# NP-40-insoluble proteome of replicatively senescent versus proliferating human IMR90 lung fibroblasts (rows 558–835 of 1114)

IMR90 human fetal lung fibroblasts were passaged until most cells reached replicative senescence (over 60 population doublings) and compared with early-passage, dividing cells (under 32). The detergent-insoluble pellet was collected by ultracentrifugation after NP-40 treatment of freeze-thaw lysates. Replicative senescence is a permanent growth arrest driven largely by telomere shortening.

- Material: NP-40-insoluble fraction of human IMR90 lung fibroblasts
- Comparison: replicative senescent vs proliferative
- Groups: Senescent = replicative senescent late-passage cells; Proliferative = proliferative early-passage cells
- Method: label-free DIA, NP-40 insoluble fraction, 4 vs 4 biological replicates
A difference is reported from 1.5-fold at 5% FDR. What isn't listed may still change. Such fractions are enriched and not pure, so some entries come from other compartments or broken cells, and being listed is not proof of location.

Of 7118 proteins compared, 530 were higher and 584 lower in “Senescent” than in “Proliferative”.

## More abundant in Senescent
CARD19: 1.7×, 4/4 agree, q=0.002; TOMM20: 1.7×, 4/4 agree, q=0.04; BAX: 1.7×, 4/4 agree, q=0.008; SPATA20: 1.7×, 4/4 agree, q=0.001; ATP6V0C: 1.7×, 4/4 agree, q=0.002; KRTCAP2: 1.7×, 4/4 agree, q=0.03; EDIL3: 1.7×, 4/4 agree, q=0.0005; SIRT3: 1.7×, 4/4 agree, q=0.002; HAGH: 1.7×, 4/4 agree, q=0.001; ARPC5: 1.7×, 4/4 agree, q=0.003; C8orf82: 1.7×, 4/4 agree, q=0.001; DKK3: 1.7×, 4/4 agree, q=0.002; DHRS1: 1.7×, 4/4 agree, q=0.0004; MRPS28: 1.7×, 4/4 agree, q=0.004; PGAM1: 1.7×, 4/4 agree, q=0.005; GBA1: 1.7×, 4/4 agree, q=0.006; MRPL53: 1.7×, 4/4 agree, q=0.04; TPT1: 1.7×, 4/4 agree, q=0.009; RHBDF1: 1.7×, 4/4 agree, q=0.008; CAV2: 1.7×, 4/4 agree, q=0.003.
CALU: 1.7×, 4/4 agree, q=0.004; ITPRID2: 1.7×, 4/4 agree, q=0.0009; FAM89A: 1.7×, 4/4 agree, q=0.01; TIMP1: 1.7×, 4/4 agree, q=0.001; NADK2: 1.7×, 4/4 agree, q=0.01; PSTPIP2: 1.7×, 4/4 agree, q=0.001; MRPS16: 1.7×, 4/4 agree, q=0.01; PURA: 1.7×, 4/4 agree, q=0.002; GPC6: 1.7×, 4/4 agree, q=0.002; LPXN: 1.7×, 4/4 agree, q=0.006; PAMR1: 1.7×, 4/4 agree, q=0.02; NUTF2: 1.7×, 4/4 agree, q=0.04; TMLHE: 1.7×, 4/4 agree, q=0.009; COMMD10: 1.7×, 4/4 agree, q=0.007; NIPSNAP2: 1.7×, 4/4 agree, q=0.03; MT-CO1: 1.7×, 4/4 agree, q=0.02; KDELR2: 1.7×, 4/4 agree, q=0.04; MVP: 1.7×, 4/4 agree, q=0.0004; NDUFB9: 1.7×, 4/4 agree, q=0.04; MYLK: 1.7×, 4/4 agree, q=0.0003.
DGLUCY: 1.7×, 4/4 agree, q=0.001; DENND6A: 1.7×, 3/3 agree, q=0.02; RTL8C: 1.7×, 4/4 agree, q=0.01; ACO2: 1.7×, 4/4 agree, q=0.0005; MRPL17: 1.7×, 4/4 agree, q=0.03; ARHGEF28: 1.7×, 4/4 agree, q=0.0009; SLC27A1: 1.7×, 4/4 agree, q=0.0006; NDUFAF7: 1.7×, 4/4 agree, q=0.01; SAMD9: 1.7×, 4/4 agree, q=0.0003; GRAMD4: 1.7×, 4/4 agree, q=0.005; MCU: 1.7×, 4/4 agree, q=0.001; KCNMA1: 1.7×, 4/4 agree, q=0.0009; MT-CO2: 1.7×, 4/4 agree, q=0.02; TNC: 1.7×, 4/4 agree, q=0.05; MMAA: 1.7×, 4/4 agree, q=0.001; HTATIP2: 1.7×, 4/4 agree, q=0.0004; MRPL55: 1.7×, 4/4 agree, q=0.02; NDUFA11: 1.7×, 4/4 agree, q=0.03; NMNAT1: 1.7×, 4/4 agree, q=0.02; P4HTM: 1.7×, 4/4 agree, q=0.008.
SP100: 1.7×, 4/4 agree, q=0.02; ECM1: 1.7×, 4/4 agree, q=0.01; NFU1: 1.7×, 4/4 agree, q=0.03; ABCD1: 1.7×, 4/4 agree, q=0.0008; CCND1: 1.7×, 4/4 agree, q=0.0003; MCEE: 1.7×, 4/4 agree, q=0.003; ALDH4A1: 1.7×, 4/4 agree, q=0.006; ACOT13: 1.7×, 4/4 agree, q=0.01; P4HA1: 1.7×, 4/4 agree, q=0.001; C1QBP: 1.7×, 4/4 agree, q=0.001; EPB41L1: 1.7×, 4/4 agree, q=0.008; NDUFV2: 1.7×, 4/4 agree, q=0.03; NDRG1: 1.7×, 4/4 agree, q=0.001; FECH: 1.7×, 4/4 agree, q=0.002; MT-ND4: 1.7×, 4/4 agree, q=0.02; BET1L: 1.7×, 4/4 agree, q=0.04; PCMT1: 1.7×, 4/4 agree, q=0.003; MRPL49: 1.7×, 4/4 agree, q=0.03; ANXA1: 1.7×, 4/4 agree, q=0.008; ASAH1: 1.7×, 4/4 agree, q=0.007.
CTSA: 1.7×, 4/4 agree, q=0.006; PEBP1: 1.7×, 4/4 agree, q=0.01; PRSS23: 1.6×, 4/4 agree, q=0.008; PRKCSH: 1.6×, 4/4 agree, q=0.01; PRDX4: 1.6×, 4/4 agree, q=0.01; EHHADH: 1.6×, 4/4 agree, q=0.0007; SPRYD4: 1.6×, 4/4 agree, q=0.02; BBS7: 1.6×, 4/4 agree, q=0.02; COASY: 1.6×, 4/4 agree, q=0.01; PAFAH1B2: 1.6×, 4/4 agree, q=0.001; CALR: 1.6×, 4/4 agree, q=0.02; MIF: 1.6×, 4/4 agree, q=0.04; DYNLRB1: 1.6×, 4/4 agree, q=0.05; TGFBR3: 1.6×, 4/4 agree, q=0.01; ATP6V1G1: 1.6×, 4/4 agree, q=0.04; CCDC9B: 1.6×, 4/4 agree, q=0.008; NT5C2: 1.6×, 4/4 agree, q=0.002; BET1: 1.6×, 4/4 agree, q=0.008; SAR1B: 1.6×, 4/4 agree, q=0.002; NDUFA13: 1.6×, 4/4 agree, q=0.03.
SVIL: 1.6×, 4/4 agree, q=0.0008; NLRX1: 1.6×, 4/4 agree, q=0.0004; ETFA: 1.6×, 4/4 agree, q=0.002; TCIRG1: 1.6×, 4/4 agree, q=0.0003; TOR1B: 1.6×, 4/4 agree, q=0.002; TOR1A: 1.6×, 4/4 agree, q=0.005; MRPL51: 1.6×, 4/4 agree, q=0.03; NCEH1: 1.6×, 4/4 agree, q=0.02; TK2: 1.6×, 4/4 agree, q=0.005; FKBP9: 1.6×, 4/4 agree, q=0.009; ACSF2: 1.6×, 4/4 agree, q=0.0006; CRAT: 1.6×, 4/4 agree, q=0.003; DYNC2LI1: 1.6×, 4/4 agree, q=0.004; PTRH1: 1.6×, 4/4 agree, q=0.004; NDUFB3: 1.6×, 4/4 agree, q=0.05; MICALL2: 1.6×, 4/4 agree, q=0.002; GADD45GIP1: 1.6×, 4/4 agree, q=0.04; HGSNAT: 1.6×, 4/4 agree, q=0.008; SLC25A1: 1.6×, 4/4 agree, q=0.003; MRPL41: 1.6×, 4/4 agree, q=0.03.
NT5DC3: 1.6×, 4/4 agree, q=0.01; KIAA1217: 1.6×, 4/4 agree, q=0.001; GOT2: 1.6×, 4/4 agree, q=0.05; LMOD1: 1.6×, 4/4 agree, q=0.004; NPEPL1: 1.6×, 4/4 agree, q=0.02; PCYOX1: 1.6×, 4/4 agree, q=0.05; AHNAK2: 1.6×, 4/4 agree, q=0.004; NEU1: 1.6×, 4/4 agree, q=0.002; LETMD1: 1.6×, 4/4 agree, q=0.009; MAPK1: 1.6×, 4/4 agree, q=0.0008; APOL2: 1.6×, 4/4 agree, q=0.001; PDP1: 1.6×, 4/4 agree, q=0.006; MEST: 1.6×, 4/4 agree, q=0.001; SLC38A7: 1.6×, 4/4 agree, q=0.02; GLIPR2: 1.6×, 4/4 agree, q=0.02; NDUFS4: 1.6×, 4/4 agree, q=0.05; HSPA9: 1.6×, 4/4 agree, q=0.02; CDCP1: 1.6×, 4/4 agree, q=0.007; COL6A3: 1.6×, 4/4 agree, q=0.02; IMPA1: 1.6×, 4/4 agree, q=0.04.

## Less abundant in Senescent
UGCG: 1.8×, 4/4 agree, q=0.005; FANCB: 1.8×, 2/2 agree, q=0.03; ORC4: 1.8×, 4/4 agree, q=0.002; IFNGR1: 1.8×, 4/4 agree, q=0.006; SMARCD1: 1.8×, 4/4 agree, q=0.001; GEN1: 1.8×, 3/3 agree, q=0.003; CDYL: 1.8×, 4/4 agree, q=0.003; SPHK1: 1.8×, 4/4 agree, q=0.0003; SOCS6: 1.8×, 2/2 agree, q=0.007; DCUN1D5: 1.8×, 4/4 agree, q=0.005; COL2A1: 1.8×, 4/4 agree, q=0.002; ARRB2: 1.8×, 4/4 agree, q=0.005; FEN1: 1.8×, 4/4 agree, q=0.0003; MSH2: 1.8×, 4/4 agree, q=0.0003; CRISPLD2: 1.8×, 3/3 agree, q=0.01; MEN1: 1.8×, 4/4 agree, q=0.001; SAMD1: 1.8×, 4/4 agree, q=0.001; TTK: 1.8×, 4/4 agree, q=0.001; HDAC5: 1.8×, 3/3 agree, q=0.005.
UTP25: 1.8×, 4/4 agree, q=0.001; SMARCC1: 1.8×, 4/4 agree, q=0.001; CEP78: 1.8×, 4/4 agree, q=0.0005; CEP55: 1.8×, 4/4 agree, q=0.0008; YY1: 1.8×, 4/4 agree, q=0.02; CDCA2: 1.8×, 2/2 agree, q=0.03; STAG1: 1.8×, 4/4 agree, q=0.003; BRD4: 1.8×, 4/4 agree, q=0.03; TERF2: 1.8×, 4/4 agree, q=0.002; NELFE: 1.8×, 4/4 agree, q=0.005; GPR176: 1.8×, 4/4 agree, q=0.0005; POGK: 1.8×, 4/4 agree, q=0.002; ACOX2: 1.8×, 4/4 agree, q=0.0006; TYMS: 1.8×, 4/4 agree, q=0.0005; SATB2: 1.8×, 2/2 agree, q=0.03; RFC4: 1.7×, 4/4 agree, q=0.0005; SMARCD3: 1.7×, 4/4 agree, q=0.003; EED: 1.7×, 4/4 agree, q=0.0007; CASP2: 1.7×, 4/4 agree, q=0.02.
SLC1A4: 1.7×, 4/4 agree, q=0.03; MEX3D: 1.7×, 4/4 agree, q=0.0006; STAG2: 1.7×, 4/4 agree, q=0.005; CERK: 1.7×, 4/4 agree, q=0.001; CA12: 1.7×, 4/4 agree, q=0.01; SCARA3: 1.7×, 4/4 agree, q=0.01; LRR1: 1.7×, 2/2 agree, q=0.02; ORC5: 1.7×, 4/4 agree, q=0.001; FKBP5: 1.7×, 4/4 agree, q=0.0009; SEL1L3: 1.7×, 3/3 agree, q=0.05; SMC1A: 1.7×, 4/4 agree, q=0.002; DNAJC9: 1.7×, 4/4 agree, q=0.005; BAZ1B: 1.7×, 4/4 agree, q=0.0008; CNOT6: 1.7×, 4/4 agree, q=0.002; CCDC71L: 1.7×, 4/4 agree, q=0.002; ARHGAP31: 1.7×, 4/4 agree, q=0.001; MYEF2: 1.7×, 4/4 agree, q=0.0005; OSBPL10: 1.7×, 4/4 agree, q=0.005; XRCC3: 1.7×, 3/3 agree, q=0.007.
ASPM: 1.7×, 4/4 agree, q=0.005; CEMIP: 1.7×, 4/4 agree, q=0.003; BAZ1A: 1.7×, 4/4 agree, q=0.0006; MTA2: 1.7×, 4/4 agree, q=0.001; CHD4: 1.7×, 4/4 agree, q=0.004; EMSY: 1.7×, 4/4 agree, q=0.005; H1-0: 1.7×, 4/4 agree, q=0.006; PDS5B: 1.7×, 4/4 agree, q=0.003; INPP5B: 1.7×, 4/4 agree, q=0.009; PFAS: 1.7×, 4/4 agree, q=0.001; GALNT3: 1.7×, 4/4 agree, q=0.005; RBM26: 1.7×, 4/4 agree, q=0.0008; RNF220: 1.7×, 4/4 agree, q=0.001; LUC7L: 1.7×, 4/4 agree, q=0.005; KAT6A: 1.7×, 4/4 agree, q=0.02; WEE1: 1.7×, 3/3 agree, q=0.04; CHD8: 1.7×, 4/4 agree, q=0.002; FBXL6: 1.7×, 4/4 agree, q=0.03; SSRP1: 1.7×, 4/4 agree, q=0.002.
ANO1: 1.7×, 4/4 agree, q=0.001; SMAD6: 1.7×, 3/3 agree, q=0.02; PSRC1: 1.7×, 2/2 agree, q=0.02; NDFIP1: 1.7×, 4/4 agree, q=0.005; GEM: 1.7×, 4/4 agree, q=0.008; NOL12: 1.7×, 4/4 agree, q=0.001; GTF3C4: 1.7×, 4/4 agree, q=0.0003; CHD3: 1.7×, 4/4 agree, q=0.008; RPRD2: 1.7×, 4/4 agree, q=0.01; SCML2: 1.7×, 4/4 agree, q=0.01; RAVER1: 1.7×, 4/4 agree, q=0.001; HNRNPH1: 1.7×, 4/4 agree, q=0.002; HAUS3: 1.7×, 4/4 agree, q=0.009; FDFT1: 1.7×, 4/4 agree, q=0.0009; ORC2: 1.7×, 4/4 agree, q=0.0006; ZKSCAN8: 1.7×, 4/4 agree, q=0.02; ADNP: 1.7×, 4/4 agree, q=0.001; NR2F2: 1.6×, 4/4 agree, q=0.007; GTF3C2: 1.6×, 4/4 agree, q=0.002.
KIF16B: 1.6×, 3/3 agree, q=0.03; LRP12: 1.6×, 4/4 agree, q=0.009; RMND5B: 1.6×, 4/4 agree, q=0.009; HMGB1: 1.6×, 4/4 agree, q=0.04; MYPN: 1.6×, 4/4 agree, q=0.002; HAUS8: 1.6×, 4/4 agree, q=0.0005; PHIP: 1.6×, 4/4 agree, q=0.007; SKA1: 1.6×, 2/2 agree, q=0.02; DROSHA: 1.6×, 4/4 agree, q=0.003; TRMT61A: 1.6×, 4/4 agree, q=0.001; MCMBP: 1.6×, 4/4 agree, q=0.003; ADGRL2: 1.6×, 4/4 agree, q=0.03; EPS8: 1.6×, 4/4 agree, q=0.002; KLF12: 1.6×, 4/4 agree, q=0.003; TAF3: 1.6×, 4/4 agree, q=0.03; TERF2IP: 1.6×, 4/4 agree, q=0.003; AQR: 1.6×, 4/4 agree, q=0.0004; ZDHHC20: 1.6×, 4/4 agree, q=0.03; ZNF521: 1.6×, 3/3 agree, q=0.02.
RNF130: 1.6×, 4/4 agree, q=0.02; TMEM132A: 1.6×, 4/4 agree, q=0.04; GPKOW: 1.6×, 4/4 agree, q=0.009; GTF3C3: 1.6×, 4/4 agree, q=0.001; CBX5: 1.6×, 4/4 agree, q=0.009; RBM7: 1.6×, 4/4 agree, q=0.002; LIPE: 1.6×, 4/4 agree, q=0.004; CCN1: 1.6×, 4/4 agree, q=0.001; CRIM1: 1.6×, 4/4 agree, q=0.005; CDC73: 1.6×, 4/4 agree, q=0.001; TRIP13: 1.6×, 4/4 agree, q=0.002; HAUS6: 1.6×, 4/4 agree, q=0.0003; ZNF407: 1.6×, 4/4 agree, q=0.02; IWS1: 1.6×, 4/4 agree, q=0.04; POLDIP3: 1.6×, 4/4 agree, q=0.0005; ARID2: 1.6×, 4/4 agree, q=0.003; HAUS5: 1.6×, 4/4 agree, q=0.001; TRPS1: 1.6×, 4/4 agree, q=0.02; CIZ1: 1.6×, 4/4 agree, q=0.01.
CWF19L1: 1.6×, 4/4 agree, q=0.001; GTF2I: 1.6×, 4/4 agree, q=0.002; PAPOLG: 1.6×, 4/4 agree, q=0.005; NASP: 1.6×, 4/4 agree, q=0.02; GTF3C1: 1.6×, 4/4 agree, q=0.002.